## Bos taurus AAK1, AP2-associated protein kinase 1

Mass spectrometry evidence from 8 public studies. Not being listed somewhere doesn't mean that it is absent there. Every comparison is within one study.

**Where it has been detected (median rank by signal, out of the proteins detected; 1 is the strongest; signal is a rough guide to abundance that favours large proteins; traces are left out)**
- arcuate nucleus [rank 830 of 4300 (1 study)]
- cerebral cortex [rank 790 of 1200 (1 study)]
- granulosa cells [rank 1500 of 4100 (1 study)]
- cumulus cells [rank 1100 of 2100 (1 study)]
- anterior pituitary [rank 2000 of 3800 (1 study)]
- kidney [rank 3300 of 5200 (1 study)]
- myoblasts [rank 3300 of 4800 (1 study)]

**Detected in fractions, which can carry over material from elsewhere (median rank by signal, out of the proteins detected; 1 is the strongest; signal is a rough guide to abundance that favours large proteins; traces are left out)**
- rod outer segments, membranes [rank 750 of 2900 (1 study)]